DHODH (Dihydroorotate dehydrogenase (quinone), mitochondrial), Gallus gallus

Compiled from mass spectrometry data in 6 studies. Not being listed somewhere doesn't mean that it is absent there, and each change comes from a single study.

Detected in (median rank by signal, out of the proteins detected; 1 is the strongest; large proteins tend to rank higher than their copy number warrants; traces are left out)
DT40 cells | rank 1000 of 5100 (2 studies, 730 to 1400)
liver | rank 1500 of 5300 (1 study)
chondrogenic micromass culture | rank 3100 of 5900 (1 study)
bursa of Fabricius (Gallus gallus with Reticuloendotheliosis virus) | rank 3100 of 5600 (1 study)
midbrain | rank 3800 of 5800 (1 study)